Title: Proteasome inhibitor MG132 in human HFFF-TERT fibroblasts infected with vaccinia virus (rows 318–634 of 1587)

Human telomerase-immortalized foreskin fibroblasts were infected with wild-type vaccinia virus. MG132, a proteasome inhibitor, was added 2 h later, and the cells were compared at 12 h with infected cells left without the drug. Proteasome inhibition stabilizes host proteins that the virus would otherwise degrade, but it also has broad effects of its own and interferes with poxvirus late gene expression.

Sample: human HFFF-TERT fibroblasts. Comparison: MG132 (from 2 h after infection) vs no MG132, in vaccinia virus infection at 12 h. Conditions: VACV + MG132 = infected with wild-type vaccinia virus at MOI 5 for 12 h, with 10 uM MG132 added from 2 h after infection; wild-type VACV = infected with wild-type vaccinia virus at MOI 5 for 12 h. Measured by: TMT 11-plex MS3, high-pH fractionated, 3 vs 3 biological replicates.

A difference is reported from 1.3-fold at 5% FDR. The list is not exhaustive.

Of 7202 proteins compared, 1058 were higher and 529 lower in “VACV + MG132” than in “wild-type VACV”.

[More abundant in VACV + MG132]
symbol,protein name,matched species,fold,replicates agreeing,q
RLIM,E3 ubiquitin-protein ligase RLIM,Homo sapiens,2.5x,3/3,0.0002
TAX1BP1,Tax1-binding protein 1,Homo sapiens,2.5x,3/3,2e-08
ZNF282,Zinc finger protein 282,Homo sapiens,2.5x,3/3,3e-07
KRCC1,Lysine-rich coiled-coil protein 1,Homo sapiens,2.5x,3/3,1e-07
IFFO1,Non-homologous end joining factor IFFO1,Homo sapiens,2.5x,3/3,5e-08
OPG047,Immune evasion protein OPG047,Vaccinia virus,2.5x,3/3,3e-08
HMGXB3,HMG domain-containing protein 3,Homo sapiens,2.4x,3/3,1e-06
PTGS2,Prostaglandin G/H synthase 2,Homo sapiens,2.4x,3/3,5e-08
TBX3,T-box transcription factor TBX3,Homo sapiens,2.4x,3/3,6e-06
VACWR178,Protein A52,Vaccinia virus,2.4x,3/3,3e-08
OSMR,Oncostatin-M-specific receptor subunit beta,Homo sapiens,2.4x,3/3,3e-08
MACIR,Macrophage immunometabolism regulator,Homo sapiens,2.4x,3/3,6e-07
ZFP36L2,mRNA decay activator protein ZFP36L2,Homo sapiens,2.4x,3/3,2e-07
RHOB,Rho-related GTP-binding protein RhoB,Homo sapiens,2.3x,3/3,5e-07
MLF2,Myeloid leukemia factor 2,Homo sapiens,2.3x,3/3,5e-07
CLK1,Dual specificity protein kinase CLK1,Homo sapiens,2.3x,3/3,3e-07
SREBF2,Sterol regulatory element-binding protein 2,Homo sapiens,2.3x,3/3,5e-07
UBE2S,Ubiquitin-conjugating enzyme E2 S,Homo sapiens,2.3x,3/3,4e-07
YPEL5,Protein yippee-like 5,Homo sapiens,2.3x,3/3,1e-07
FER,Tyrosine-protein kinase Fer,Homo sapiens,2.3x,3/3,4e-07
PFKFB3,"6-phosphofructo-2-kinase/fructose-2,6-bisphosphatase 3",Homo sapiens,2.3x,3/3,3e-08
LAMB2,Laminin subunit beta-2,Homo sapiens,2.3x,3/3,3e-08
RASSF3,Ras association domain-containing protein 3,Homo sapiens,2.3x,3/3,4e-07
FGFR1,Fibroblast growth factor receptor 1,Homo sapiens,2.3x,3/3,2e-07
KDM4A,Lysine-specific demethylase 4A,Homo sapiens,2.3x,3/3,1e-06
IFNGR1,Interferon gamma receptor 1,Homo sapiens,2.3x,3/3,4e-08
TCF4,Transcription factor 4,Homo sapiens,2.3x,3/3,5e-07
RHOBTB3,Rho-related BTB domain-containing protein 3,Homo sapiens,2.3x,3/3,2e-06
ABHD2,Monoacylglycerol lipase ABHD2,Homo sapiens,2.3x,3/3,4e-07
OPG193,Soluble interferon gamma receptor OPG193,Vaccinia virus,2.3x,3/3,8e-08
BNIP3L,BCL2/adenovirus E1B 19 kDa protein-interacting protein 3-like,Homo sapiens,2.3x,3/3,1e-05
ATP8B1,Phospholipid-transporting ATPase IC,Homo sapiens,2.3x,3/3,6e-07
PDGFRA,Platelet-derived growth factor receptor alpha,Homo sapiens,2.3x,3/3,4e-07
BGN,Biglycan,Homo sapiens,2.3x,3/3,4e-07
NBR1,Next to BRCA1 gene 1 protein,Homo sapiens,2.3x,3/3,5e-08
PLEKHG3,Pleckstrin homology domain-containing family G member 3,Homo sapiens,2.2x,3/3,1e-06
CLIP4,CAP-Gly domain-containing linker protein 4,Homo sapiens,2.2x,3/3,4e-07
TIPIN,TIMELESS-interacting protein,Homo sapiens,2.2x,3/3,3e-07
SLC38A2,Sodium-coupled neutral amino acid symporter 2,Homo sapiens,2.2x,3/3,6e-06
RTF2,Replication termination factor 2,Homo sapiens,2.2x,3/3,4e-08
CTNNAL1,Alpha-catulin,Homo sapiens,2.2x,3/3,4e-08
PHLDA3,Pleckstrin homology-like domain family A member 3,Homo sapiens,2.2x,3/3,6e-07
CEBPD,CCAAT/enhancer-binding protein delta,Homo sapiens,2.2x,3/3,5e-07
CALCOCO2,Calcium-binding and coiled-coil domain-containing protein 2,Homo sapiens,2.2x,3/3,3e-06
TERT,Telomerase reverse transcriptase,Homo sapiens,2.2x,3/3,5e-07
HDAC4,Histone deacetylase 4,Homo sapiens,2.2x,3/3,2e-07
MAP4K2,Mitogen-activated protein kinase kinase kinase kinase 2,Homo sapiens,2.2x,3/3,2e-07
HMOX1,Heme oxygenase 1,Homo sapiens,2.2x,3/3,5e-08
OPG30,Protein OPG030,Vaccinia virus,2.2x,3/3,7e-07
TIMP2,Metalloproteinase inhibitor 2,Homo sapiens,2.2x,3/3,2e-07
TUFT1,Tuftelin,Homo sapiens,2.2x,3/3,6e-08
AMOTL2,Angiomotin-like protein 2,Homo sapiens,2.2x,3/3,5e-08
SEMA5A,Semaphorin-5A,Homo sapiens,2.2x,3/3,2e-06
MIS18BP1,Mis18-binding protein 1,Homo sapiens,2.2x,3/3,8e-07
SOX6,Transcription factor SOX-6,Homo sapiens,2.2x,3/3,9e-07
OPG200,Protein OPG200,Vaccinia virus,2.2x,3/3,6e-08
CRISPLD2,Cysteine-rich secretory protein LCCL domain-containing 2,Homo sapiens,2.2x,3/3,2e-07
ETV3,ETS translocation variant 3,Homo sapiens,2.2x,3/3,6e-07
ELF1,ETS-related transcription factor Elf-1,Homo sapiens,2.2x,3/3,2e-07
CCPG1,Cell cycle progression protein 1,Homo sapiens,2.2x,3/3,2e-07
CGAS,Cyclic GMP-AMP synthase,Homo sapiens,2.2x,3/3,5e-08
GPSM2,G-protein-signaling modulator 2,Homo sapiens,2.2x,3/3,4e-07
BRIP1,Fanconi anemia group J protein,Homo sapiens,2.2x,3/3,5e-07
SELENOS,Selenoprotein S,Homo sapiens,2.2x,3/3,6e-08
LAMA2,Laminin subunit alpha-2,Homo sapiens,2.2x,3/3,1e-06
ELF2,ETS-related transcription factor Elf-2,Homo sapiens,2.1x,3/3,3e-07
ZKSCAN1,Zinc finger protein with KRAB and SCAN domains 1,Homo sapiens,2.1x,3/3,1e-06
JAK1,Tyrosine-protein kinase JAK1,Homo sapiens,2.1x,3/3,3e-07
BDP1,Transcription factor TFIIIB component B'' homolog,Homo sapiens,2.1x,3/3,1e-06
EPHA2,Ephrin type-A receptor 2,Homo sapiens,2.1x,3/3,2e-07
STC1,Stanniocalcin-1,Homo sapiens,2.1x,3/3,5e-06
NCOA2,Nuclear receptor coactivator 2,Homo sapiens,2.1x,3/3,3e-07
NDFIP2,NEDD4 family-interacting protein 2,Homo sapiens,2.1x,3/3,0.0001
SNPH,Syntaphilin,Homo sapiens,2.1x,3/3,1e-05
MFGE8,Lactadherin,Homo sapiens,2.1x,3/3,6e-08
MAFG,Transcription factor MafG,Homo sapiens,2.1x,3/3,6e-07
OPG127,Viral late gene transcription factor 3,Vaccinia virus,2.1x,3/3,1e-07
ZNHIT6,Box C/D snoRNA protein 1,Homo sapiens,2.1x,3/3,9e-08
FAT1,Protocadherin Fat 1,Homo sapiens,2.1x,3/3,6e-08
OXTR,Oxytocin receptor,Homo sapiens,2.1x,3/3,1e-05
CTSL,Procathepsin L,Homo sapiens,2.1x,3/3,8e-08
FADS2,Acyl-CoA 6-desaturase,Homo sapiens,2.1x,3/3,7e-08
MEIS1,Homeobox protein Meis1,Homo sapiens,2.1x,3/3,2e-07
PCDHGC3,Protocadherin gamma-C3,Homo sapiens,2.1x,3/3,1e-05
JADE1,Protein Jade-1,Homo sapiens,2.1x,3/3,0.0007
LRP10,Low-density lipoprotein receptor-related protein 10,Homo sapiens,2.1x,3/3,6e-06
HMG20B,SWI/SNF-related matrix-associated actin-dependent regulator of chromatin subfamily E member 1-related,Homo sapiens,2.1x,3/3,2e-07
DAZAP2,DAZ-associated protein 2,Homo sapiens,2.1x,3/3,6e-07
KIF20A,Kinesin-like protein KIF20A,Homo sapiens,2.1x,3/3,7e-08
TCF3,Transcription factor E2-alpha,Homo sapiens,2.1x,3/3,2e-06
CEBPB,CCAAT/enhancer-binding protein beta,Homo sapiens,2.1x,3/3,8e-08
MSANTD4,Myb/SANT-like DNA-binding domain-containing protein 4,Homo sapiens,2.1x,3/3,1e-06
PLPP3,Phospholipid phosphatase 3,Homo sapiens,2.1x,3/3,0.0003
CDC25B,M-phase inducer phosphatase 2,Homo sapiens,2.1x,3/3,0.0001
LRRC41,Leucine-rich repeat-containing protein 41,Homo sapiens,2.1x,3/3,7e-08
GGNBP2,Gametogenetin-binding protein 2,Homo sapiens,2x,3/3,7e-08
ZBTB1,Zinc finger and BTB domain-containing protein 1,Homo sapiens,2x,3/3,4e-07
PHF11,PHD finger protein 11,Homo sapiens,2x,3/3,1e-06
TSPAN4,Tetraspanin-4,Homo sapiens,2x,3/3,4e-05
GRIK2,"Glutamate receptor ionotropic, kainate 2",Homo sapiens,2x,3/3,2e-06
MARF1,Meiosis regulator and mRNA stability factor 1,Homo sapiens,2x,3/3,4e-07
ZNF217,Zinc finger protein 217,Homo sapiens,2x,3/3,2e-06
MXRA8,Matrix remodeling-associated protein 8,Homo sapiens,2x,3/3,3e-07
RASA2,Ras GTPase-activating protein 2,Homo sapiens,2x,3/3,8e-07
UBL3,Ubiquitin-like protein 3,Homo sapiens,2x,3/3,3e-05
CEBPG,CCAAT/enhancer-binding protein gamma,Homo sapiens,2x,3/3,3e-07
ZNF106,Zinc finger protein 106,Homo sapiens,2x,3/3,4e-07
DDA1,DET1- and DDB1-associated protein 1,Homo sapiens,2x,3/3,1e-06
CEMIP,Cell migration-inducing and hyaluronan-binding protein,Homo sapiens,2x,3/3,2e-06
VGLL4,Transcription cofactor vestigial-like protein 4,Homo sapiens,2x,3/3,2e-07
LRIF1,Ligand-dependent nuclear receptor-interacting factor 1,Homo sapiens,2x,3/3,3e-06
KCTD13,BTB/POZ domain-containing adapter for CUL3-mediated RhoA degradation protein 1,Homo sapiens,2x,3/3,2e-06
JUN,Transcription factor Jun,Homo sapiens,2x,3/3,2e-07
OPG001,Inactive chemokine-binding protein,Vaccinia virus,2x,3/3,1e-07
KCTD10,BTB/POZ domain-containing adapter for CUL3-mediated RhoA degradation protein 3,Homo sapiens,2x,3/3,6e-06
HOXA13,Homeobox protein Hox-A13,Homo sapiens,2x,3/3,1e-07
KIF26B,Kinesin-like protein KIF26B,Homo sapiens,2x,3/3,7e-07
RNF181,E3 ubiquitin-protein ligase RNF181,Homo sapiens,2x,3/3,3e-07
ALPK2,Alpha-protein kinase 2,Homo sapiens,2x,3/3,1e-07
TXNIP,Thioredoxin-interacting protein,Homo sapiens,2x,3/3,1e-07
CHPF,Chondroitin sulfate synthase 2,Homo sapiens,2x,3/3,3e-06
LMO4,LIM domain transcription factor LMO4,Homo sapiens,2x,3/3,9e-07
TNFRSF12A,Tumor necrosis factor receptor superfamily member 12A,Homo sapiens,2x,3/3,6e-06
NCKAP5L,Nck-associated protein 5-like,Homo sapiens,2x,3/3,1e-07
DNAJB6,DnaJ homolog subfamily B member 6,Homo sapiens,2x,3/3,3e-07
CD320,CD320 antigen,Homo sapiens,2x,3/3,5e-06
DUSP14,Dual specificity protein phosphatase 14,Homo sapiens,2x,3/3,6e-07
ADAMTS1,A disintegrin and metalloproteinase with thrombospondin motifs 1,Homo sapiens,2x,3/3,6e-07
SMTN,Smoothelin,Homo sapiens,1.9x,3/3,1e-07
ZNF516,Zinc finger protein 516,Homo sapiens,1.9x,3/3,1e-07
MED10,Mediator of RNA polymerase II transcription subunit 10,Homo sapiens,1.9x,3/3,1e-06
ZBTB11,Zinc finger and BTB domain-containing protein 11,Homo sapiens,1.9x,3/3,4e-07
LOXL3,Lysyl oxidase homolog 3,Homo sapiens,1.9x,3/3,1e-07
MED27,Mediator of RNA polymerase II transcription subunit 27,Homo sapiens,1.9x,3/3,9e-06
PEG10,Retrotransposon-derived protein PEG10,Homo sapiens,1.9x,3/3,2e-06
REV3L,DNA polymerase zeta catalytic subunit,Homo sapiens,1.9x,3/3,3e-06
PER1,Period circadian protein homolog 1,Homo sapiens,1.9x,3/3,0.002
SKAP2,Src kinase-associated phosphoprotein 2,Homo sapiens,1.9x,3/3,5e-06
LONP2,"Lon protease homolog 2, peroxisomal",Homo sapiens,1.9x,3/3,1e-06
PRRX2,Paired mesoderm homeobox protein 2,Homo sapiens,1.9x,3/3,2e-07
TDG,G/T mismatch-specific thymine DNA glycosylase,Homo sapiens,1.9x,3/3,3e-06
TGFBR2,TGF-beta receptor type-2,Homo sapiens,1.9x,3/3,2e-05
RIN2,Ras and Rab interactor 2,Homo sapiens,1.9x,3/3,2e-07
GATAD1,GATA zinc finger domain-containing protein 1,Homo sapiens,1.9x,3/3,1e-06
DACT3,Dapper homolog 3,Homo sapiens,1.9x,3/3,5e-05
EP300,Histone acetyltransferase p300,Homo sapiens,1.9x,3/3,2e-07
ZMAT3,Zinc finger matrin-type protein 3,Homo sapiens,1.9x,3/3,8e-07
EFEMP1,EGF-containing fibulin-like extracellular matrix protein 1,Homo sapiens,1.9x,3/3,1e-05
KIAA0586,Protein TALPID3,Homo sapiens,1.9x,3/3,4e-06
TMEM30A,Cell cycle control protein 50A,Homo sapiens,1.9x,3/3,2e-06
FOSB,Protein FosB,Homo sapiens,1.9x,3/3,2e-06
KLF4,Krueppel-like factor 4,Homo sapiens,1.9x,3/3,5e-06
MMP2,72 kDa type IV collagenase,Homo sapiens,1.9x,3/3,9e-07
CYTH2,Cytohesin-2,Homo sapiens,1.9x,3/3,2e-06
RBIS,Ribosomal biogenesis factor,Homo sapiens,1.9x,3/3,2e-07
KDM3A,Lysine-specific demethylase 3A,Homo sapiens,1.9x,3/3,4e-07
TOPORS,E3 ubiquitin-protein ligase Topors,Homo sapiens,1.9x,3/3,2e-06
TCF12,Transcription factor 12,Homo sapiens,1.9x,3/3,9e-06

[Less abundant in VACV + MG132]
symbol,protein name,matched species,fold,replicates agreeing,q
SOD1,Superoxide dismutase [Cu-Zn],Homo sapiens,1.5x,3/3,8e-06
MYG1,MYG1 exonuclease,Homo sapiens,1.5x,3/3,5e-06
GBP1,Guanylate-binding protein 1,Homo sapiens,1.5x,3/3,3e-06
SH3BGRL,Adapter SH3BGRL,Homo sapiens,1.5x,3/3,4e-06
UBE2L3,Ubiquitin-conjugating enzyme E2 L3,Homo sapiens,1.5x,3/3,2e-05
LCMT1,Leucine carboxyl methyltransferase 1,Homo sapiens,1.5x,3/3,7e-06
CEP63,Centrosomal protein of 63 kDa,Homo sapiens,1.5x,3/3,7e-05
SHROOM2,Protein Shroom2,Homo sapiens,1.5x,3/3,3e-06
GSS,Glutathione synthetase,Homo sapiens,1.5x,3/3,4e-06
RNH1,Ribonuclease inhibitor,Homo sapiens,1.5x,3/3,5e-06
SCRN1,Secernin-1,Homo sapiens,1.5x,3/3,4e-06
PGLS,6-phosphogluconolactonase,Homo sapiens,1.5x,3/3,5e-06
IMPA1,Inositol monophosphatase 1,Homo sapiens,1.5x,3/3,3e-06
OPG164,Protein OPG164,Vaccinia virus,1.5x,3/3,2e-05
STMN4,Stathmin-4,Homo sapiens,1.5x,3/3,4e-06
PGM2,Phosphopentomutase,Homo sapiens,1.5x,3/3,4e-06
PPP1R14B,Protein phosphatase 1 regulatory subunit 14B,Homo sapiens,1.5x,3/3,3e-05
LDHA,L-lactate dehydrogenase A chain,Homo sapiens,1.5x,3/3,4e-06
ABHD14B,Putative protein-lysine deacylase ABHD14B,Homo sapiens,1.5x,3/3,6e-06
C11orf54,Ester hydrolase C11orf54,Homo sapiens,1.5x,3/3,2e-05
UBE2V1,Ubiquitin-conjugating enzyme E2 variant 1,Homo sapiens,1.4x,3/3,3e-06
GLTP,Glycolipid transfer protein,Homo sapiens,1.4x,3/3,5e-05
CNDP2,Cytosolic non-specific dipeptidase,Homo sapiens,1.4x,3/3,6e-06
XPNPEP1,Xaa-Pro aminopeptidase 1,Homo sapiens,1.4x,3/3,7e-06
MPI,Mannose-6-phosphate isomerase,Homo sapiens,1.4x,3/3,1e-05
FABP3,"Fatty acid-binding protein, heart",Homo sapiens,1.4x,3/3,3e-05
SERPINB1,Leukocyte elastase inhibitor,Homo sapiens,1.4x,3/3,3e-05
EIF5A,Eukaryotic translation initiation factor 5A-1,Homo sapiens,1.4x,3/3,5e-06
RAN,GTP-binding nuclear protein Ran,Homo sapiens,1.4x,3/3,5e-06
GLRX3,Glutaredoxin-3,Homo sapiens,1.4x,3/3,4e-06
CRIP1,Cysteine-rich protein 1,Homo sapiens,1.4x,3/3,2e-05
STMN1,Stathmin,Homo sapiens,1.4x,3/3,0.0001
UBE2D3,Ubiquitin-conjugating enzyme E2 D3,Homo sapiens,1.4x,3/3,1e-05
QNG1,Queuosine 5'-phosphate N-glycosylase/hydrolase,Homo sapiens,1.4x,3/3,0.0001
ARMT1,Damage-control phosphatase ARMT1,Homo sapiens,1.4x,3/3,0.0005
TPT1,Translationally-controlled tumor protein,Homo sapiens,1.4x,3/3,6e-06
OPG046,Deoxyuridine 5'-triphosphate nucleotidohydrolase,Vaccinia virus,1.4x,3/3,5e-06
GSTM2,Glutathione S-transferase Mu 2,Homo sapiens,1.4x,3/3,0.0002
GNPDA1,Glucosamine-6-phosphate deaminase 1,Homo sapiens,1.4x,3/3,7e-06
GPI,Glucose-6-phosphate isomerase,Homo sapiens,1.4x,3/3,5e-06
NUTF2,Nuclear transport factor 2,Homo sapiens,1.4x,3/3,4e-06
LXN,Latexin,Homo sapiens,1.4x,3/3,1e-05
PAFAH1B3,Platelet-activating factor acetylhydrolase IB subunit alpha1,Homo sapiens,1.4x,3/3,2e-05
NUDT2,Bis(5'-nucleosyl)-tetraphosphatase [asymmetrical],Homo sapiens,1.4x,3/3,1e-05
CMPK1,UMP-CMP kinase,Homo sapiens,1.4x,3/3,6e-06
UBE2K,Ubiquitin-conjugating enzyme E2 K,Homo sapiens,1.4x,3/3,6e-06
ACAT2,"Acetyl-CoA acetyltransferase, cytosolic",Homo sapiens,1.4x,3/3,6e-06
UBE2V2,Ubiquitin-conjugating enzyme E2 variant 2,Homo sapiens,1.4x,3/3,6e-06
GALM,Galactose mutarotase,Homo sapiens,1.4x,3/3,8e-06
ALDOA,Fructose-bisphosphate aldolase A,Homo sapiens,1.4x,3/3,6e-06
PRDX6,Peroxiredoxin-6,Homo sapiens,1.4x,3/3,4e-06
UCHL1,Ubiquitin carboxyl-terminal hydrolase isozyme L1,Homo sapiens,1.4x,3/3,5e-06
DPP3,Dipeptidyl peptidase 3,Homo sapiens,1.4x,3/3,6e-06
TIGAR,"Fructose-2,6-bisphosphatase TIGAR",Homo sapiens,1.4x,3/3,1e-05
NUDT5,ADP-sugar pyrophosphatase,Homo sapiens,1.4x,3/3,6e-06
HEBP2,Heme-binding protein 2,Homo sapiens,1.4x,3/3,7e-06
PGM1,Phosphoglucomutase-1,Homo sapiens,1.4x,3/3,5e-06
PFKL,"ATP-dependent 6-phosphofructokinase, liver type",Homo sapiens,1.4x,3/3,2e-05
FSCN1,Fascin,Homo sapiens,1.4x,3/3,1e-05
ARHGDIA,Rho GDP-dissociation inhibitor 1,Homo sapiens,1.4x,3/3,5e-06
PRDX2,Peroxiredoxin-2,Homo sapiens,1.4x,3/3,7e-06
OPG173,Protein OPG173,Vaccinia virus,1.4x,3/3,5e-06
NIT1,Deaminated glutathione amidase,Homo sapiens,1.4x,3/3,0.0001
USP5,Ubiquitin carboxyl-terminal hydrolase 5,Homo sapiens,1.4x,3/3,7e-06
MTAP,S-methyl-5'-thioadenosine phosphorylase,Homo sapiens,1.4x,3/3,7e-06
PREP,Prolyl endopeptidase,Homo sapiens,1.4x,3/3,7e-06
PCBD1,Pterin-4-alpha-carbinolamine dehydratase,Homo sapiens,1.4x,3/3,8e-06
SERPINB9,Serpin B9,Homo sapiens,1.4x,3/3,2e-05
GSTO1,Glutathione S-transferase omega-1,Homo sapiens,1.4x,3/3,1e-05
COTL1,Coactosin-like protein,Homo sapiens,1.4x,3/3,7e-06
PPP1R11,E3 ubiquitin-protein ligase PPP1R11,Homo sapiens,1.4x,3/3,2e-05
PTMS,Parathymosin,Homo sapiens,1.4x,3/3,0.0006
BLMH,Bleomycin hydrolase,Homo sapiens,1.4x,3/3,7e-06
MB21D2,Nucleotidyltransferase MB21D2,Homo sapiens,1.4x,3/3,7e-06
SERPINB6,Serpin B6,Homo sapiens,1.4x,3/3,5e-06
PMM2,Phosphomannomutase 2,Homo sapiens,1.4x,3/3,7e-06
PPM1F,Protein phosphatase 1F,Homo sapiens,1.4x,3/3,7e-06
PPP5C,Serine/threonine-protein phosphatase 5,Homo sapiens,1.4x,3/3,1e-05
ADPRS,ADP-ribosylhydrolase ARH3,Homo sapiens,1.4x,3/3,7e-06
CNRIP1,CB1 cannabinoid receptor-interacting protein 1,Homo sapiens,1.4x,3/3,8e-06
SERPINB8,Serpin B8,Homo sapiens,1.4x,3/3,1e-05
PFAS,Phosphoribosylformylglycinamidine synthase,Homo sapiens,1.4x,3/3,8e-06
QDPR,Dihydropteridine reductase,Homo sapiens,1.4x,3/3,8e-06
AKR1A1,Aldo-keto reductase family 1 member A1,Homo sapiens,1.4x,3/3,8e-06
DBI,Acyl-CoA-binding protein,Homo sapiens,1.4x,3/3,6e-05
PFN1,Profilin-1,Homo sapiens,1.4x,3/3,7e-06
MDP1,Magnesium-dependent phosphatase 1,Homo sapiens,1.4x,3/3,3e-05
SMS,Spermine synthase,Homo sapiens,1.4x,3/3,2e-05
ACP1,Low molecular weight phosphotyrosine protein phosphatase,Homo sapiens,1.4x,3/3,8e-06
NUDCD2,NudC domain-containing protein 2,Homo sapiens,1.4x,3/3,3e-05
AK1,Adenylate kinase isoenzyme 1,Homo sapiens,1.4x,3/3,8e-06
S100A4,Protein S100-A4,Homo sapiens,1.4x,3/3,0.0001
PKIG,cAMP-dependent protein kinase inhibitor gamma,Homo sapiens,1.4x,3/3,0.0008
ALDOC,Fructose-bisphosphate aldolase C,Homo sapiens,1.4x,3/3,1e-05
IPO5,Importin-5,Homo sapiens,1.4x,3/3,7e-06
PBK,Lymphokine-activated killer T-cell-originated protein kinase,Homo sapiens,1.4x,3/3,6e-05
FHL1,Four and a half LIM domains protein 1,Homo sapiens,1.4x,3/3,1e-05
NHLRC2,NHL repeat-containing protein 2,Homo sapiens,1.4x,3/3,1e-05
MVD,Diphosphomevalonate decarboxylase,Homo sapiens,1.4x,3/3,3e-05
GMFB,Glia maturation factor beta,Homo sapiens,1.4x,3/3,9e-06
GSTM1,Glutathione S-transferase Mu 1,Homo sapiens,1.4x,3/3,4e-05
UBA6,Ubiquitin-like modifier-activating enzyme 6,Homo sapiens,1.4x,3/3,8e-06
MTHFD1,"C-1-tetrahydrofolate synthase, cytoplasmic",Homo sapiens,1.4x,3/3,8e-06
FAH,Fumarylacetoacetase,Homo sapiens,1.4x,3/3,2e-05
GNPNAT1,Glucosamine 6-phosphate N-acetyltransferase,Homo sapiens,1.4x,3/3,9e-06
SH3BGRL3,SH3 domain-binding glutamic acid-rich-like protein 3,Homo sapiens,1.4x,3/3,9e-06
TBCA,Tubulin-specific chaperone A,Homo sapiens,1.4x,3/3,1e-05
SCRN3,Secernin-3,Homo sapiens,1.4x,3/3,1e-05
GGPS1,Geranylgeranyl pyrophosphate synthase,Homo sapiens,1.4x,3/3,3e-05
NAP1L1,Nucleosome assembly protein 1-like 1,Homo sapiens,1.4x,3/3,1e-05
GNPDA2,Glucosamine-6-phosphate deaminase 2,Homo sapiens,1.4x,3/3,3e-05
ATIC,Bifunctional purine biosynthesis protein ATIC,Homo sapiens,1.4x,3/3,7e-06
RNPEP,Aminopeptidase B,Homo sapiens,1.4x,3/3,7e-06
TIPRL,TIP41-like protein,Homo sapiens,1.4x,3/3,9e-06
GLRX,Glutaredoxin-1,Homo sapiens,1.4x,3/3,4e-05
GMPR2,GMP reductase 2,Homo sapiens,1.4x,3/3,2e-05
PRPS1,Ribose-phosphate pyrophosphokinase 1,Homo sapiens,1.4x,3/3,2e-05
LZIC,Protein LZIC,Homo sapiens,1.4x,3/3,1e-05
DTYMK,Thymidylate kinase,Homo sapiens,1.4x,3/3,1e-05
DDX19A,ATP-dependent RNA helicase DDX19A,Homo sapiens,1.4x,3/3,2e-05
GBE1,"1,4-alpha-glucan-branching enzyme",Homo sapiens,1.4x,3/3,1e-05
MOCS2,Molybdopterin synthase catalytic subunit,Homo sapiens,1.4x,3/3,0.0004
PGD,"6-phosphogluconate dehydrogenase, decarboxylating",Homo sapiens,1.4x,3/3,6e-06
SORD,Sorbitol dehydrogenase,Homo sapiens,1.4x,3/3,1e-05
ADH5,Alcohol dehydrogenase class-3,Homo sapiens,1.4x,3/3,1e-05
CCDC25,Coiled-coil domain-containing protein 25,Homo sapiens,1.4x,3/3,9e-06
PLPBP,Pyridoxal phosphate homeostasis protein,Homo sapiens,1.4x,3/3,1e-05
OSTF1,Osteoclast-stimulating factor 1,Homo sapiens,1.4x,3/3,6e-05
NAPRT,Nicotinate phosphoribosyltransferase,Homo sapiens,1.4x,3/3,0.0006
GART,Trifunctional purine biosynthetic protein adenosine-3,Homo sapiens,1.4x,3/3,1e-05
NAXE,NAD(P)H-hydrate epimerase,Homo sapiens,1.4x,3/3,1e-05
ADSS2,Adenylosuccinate synthetase isozyme 2,Homo sapiens,1.4x,3/3,1e-05
GLMN,Glomulin,Homo sapiens,1.4x,3/3,2e-05
RWDD1,RWD domain-containing protein 1,Homo sapiens,1.4x,3/3,9e-05
PKM,Pyruvate kinase PKM,Homo sapiens,1.4x,3/3,9e-06
NT5DC1,5'-nucleotidase domain-containing protein 1,Homo sapiens,1.4x,3/3,3e-05
PIN4,Peptidyl-prolyl cis-trans isomerase NIMA-interacting 4,Homo sapiens,1.4x,3/3,1e-05
RWDD4,RWD domain-containing protein 4,Homo sapiens,1.4x,3/3,5e-05
NUBP1,Cytosolic Fe-S cluster assembly factor NUBP1,Homo sapiens,1.4x,3/3,7e-05
SRR,Serine racemase,Homo sapiens,1.4x,3/3,1e-05
LHPP,Phospholysine phosphohistidine inorganic pyrophosphate phosphatase,Homo sapiens,1.4x,3/3,8e-05
NIT2,Omega-amidase NIT2,Homo sapiens,1.4x,3/3,1e-05
MVK,Mevalonate kinase,Homo sapiens,1.4x,3/3,8e-05
CMBL,Carboxymethylenebutenolidase homolog,Homo sapiens,1.4x,3/3,3e-05
UBE2M,NEDD8-conjugating enzyme Ubc12,Homo sapiens,1.4x,3/3,2e-05
LAP3,Cytosol aminopeptidase,Homo sapiens,1.4x,3/3,1e-05
TBCE,Tubulin-specific chaperone E,Homo sapiens,1.4x,3/3,1e-05
ATG7,Ubiquitin-like modifier-activating enzyme ATG7,Homo sapiens,1.4x,3/3,1e-05
UGP2,UTP--glucose-1-phosphate uridylyltransferase,Homo sapiens,1.4x,3/3,1e-05
OTUB1,Ubiquitin thioesterase OTUB1,Homo sapiens,1.4x,3/3,7e-05
CSE1L,Exportin-2,Homo sapiens,1.4x,3/3,9e-06
S100A3,Protein S100-A3,Homo sapiens,1.4x,3/3,0.0002
RBKS,Ribokinase,Homo sapiens,1.4x,3/3,0.0001
ZC3H6,Zinc finger CCCH domain-containing protein 6,Homo sapiens,1.4x,3/3,6e-05
SH3BP5L,SH3 domain-binding protein 5-like,Homo sapiens,1.4x,3/3,0.0005
PSMG3,Proteasome assembly chaperone 3,Homo sapiens,1.4x,3/3,0.0001
TUBA3E,Tubulin alpha-3E chain,Homo sapiens,1.4x,3/3,4e-05
ADSL,Adenylosuccinate lyase,Homo sapiens,1.4x,3/3,8e-05
THUMPD3,tRNA (guanine(6)-N(2))-methyltransferase THUMP3,Homo sapiens,1.4x,3/3,1e-05